NMT2 (Phosphoethanolamine N-methyltransferase 2), Arabidopsis thaliana

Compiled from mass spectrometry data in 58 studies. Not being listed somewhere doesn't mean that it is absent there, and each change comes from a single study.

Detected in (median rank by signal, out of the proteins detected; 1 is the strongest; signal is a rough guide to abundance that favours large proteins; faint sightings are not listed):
• root; #290 of 5700 (6 studies, 35 to 590)
• leaf epidermis; #330 of 3700 (1 study)
• rosette; #330 of 2500 (5 studies, 210 to 1000)
• leaf epidermis (Arabidopsis thaliana with Fusarium graminearum); #450 of 3600 (1 study)
• shoot; #580 of 4400 (5 studies, 220 to 1000)
• seedling; #680 of 3800 (17 studies, middle half 520 to 1000)
• whole plant; #860 of 4600 (5 studies, 830 to 3700)
• leaf; #660 of 2600 (14 studies, middle half 440 to 910)
• seedling (Arabidopsis thaliana with Actinacidiphila bryophytorum); #1200 of 2400 (1 study)
• seedling (Arabidopsis thaliana with Actinacidiphila cocklensis); #1200 of 2400 (1 study)
• mature pollen; #2500 of 3700 (1 study)
• cell suspension culture; #3300 of 4800 (1 study)

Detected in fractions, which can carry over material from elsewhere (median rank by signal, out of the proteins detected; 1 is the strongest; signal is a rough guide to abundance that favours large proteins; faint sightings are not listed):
• cotyledon, soluble fraction; #300 of 1800 (1 study)
• leaf, membranes; #690 of 2600 (1 study)
• chloroplasts; #830 of 3700 (1 study)

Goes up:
• jasmonic acid vs control medium — chromatin-enriched fraction of 5-day-old etiolated Arabidopsis thaliana Col-0 seedling shoots — 13-fold (n=2)
• low phosphate with jasmonic acid vs control medium — chromatin-enriched fraction of 5-day-old etiolated Arabidopsis thaliana Col-0 seedling shoots — 11-fold (n=3)
• jasmonic acid vs control medium — chromatin-enriched fraction of 5-day-old etiolated Arabidopsis thaliana al6 mutant seedling shoots — 11-fold (n=3)
• cold (5 °C, 7 days) in the dark vs 20 °C at standard light, both with dexamethasone — leaves of hydroponically grown Arabidopsis thaliana plants carrying dexamethasone-inducible Agrobacterium ipt (DEX:IPT) — 12-fold
• 24 h white light vs 0 h (etiolated) — whole seedlings of Arabidopsis thaliana Col-0 grown 3 days in the dark — 1.6-fold (n=3)
• 48 h white light vs 0 h (etiolated) — whole seedlings of Arabidopsis thaliana Col-0 grown 3 days in the dark — 2-fold (n=3)
• 72 h white light vs 0 h (etiolated) — whole seedlings of Arabidopsis thaliana Col-0 grown 3 days in the dark — 2.8-fold (n=3)
• 96 h white light vs 0 h (etiolated) — whole seedlings of Arabidopsis thaliana Col-0 grown 3 days in the dark — 3.5-fold (n=3)
• light-grown vs dark-grown — Arabidopsis thaliana cell suspension cultures — 1.9-fold (n=4)
• nitrogen starvation vs control with nitrogen — Arabidopsis thaliana Col-0 plants — 1.6-fold (n=4)
• nitrogen starvation vs control with nitrogen, in atg5 knockout — Arabidopsis thaliana plants — 1.6-fold (n=4)

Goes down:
• ciaf1-1 mutant vs wild type Col-0 — leaves of mature rosette of Arabidopsis thaliana — 1.4-fold (n=2)
• cold (5 °C, 7 days) at low light vs 20 °C at standard light, both with dexamethasone — leaves of hydroponically grown Arabidopsis thaliana Col-0 wild-type plants — 2.8-fold
• pNHP1 line vs wild type — leaves of 28-day-old Arabidopsis thaliana plants — 2.1-fold (n=3)
• pNHP2 line vs wild type — leaves of 28-day-old Arabidopsis thaliana plants — 2.2-fold (n=3)
• proUBQ10::sfGFP-MfnG (OMY-producing) vs wild type — roots of 14-day-old Arabidopsis thaliana seedlings grown on MS Gelzan plates — 1.6-fold (n=3)
• var1-1 mutant vs wild type, under cold stress at 12 °C — whole Arabidopsis thaliana plants — 3.4-fold (n=3)
• carbon starvation vs control with carbon, in atg8 nine-gene mutant — Arabidopsis thaliana plants — 1.7-fold (n=4)

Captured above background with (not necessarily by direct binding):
• TurboID-ROP6 pull-down vs TurboID-YFP alone, both IAA-treated — streptavidin pull-downs from 7-day-old Arabidopsis thaliana seedlings expressing TurboID-Venus-ROP6 vs streptavidin pull-downs from 7-day-old Arabidopsis thaliana seedlings expressing TurboID-YFP — 5-fold (n=3)
• AtMC3-GFP pull-down vs wild-type (no GFP) pull-down, both well-watered — anti-GFP pull-downs from 3-week-old Arabidopsis thaliana plants — 7.7-fold (n=4)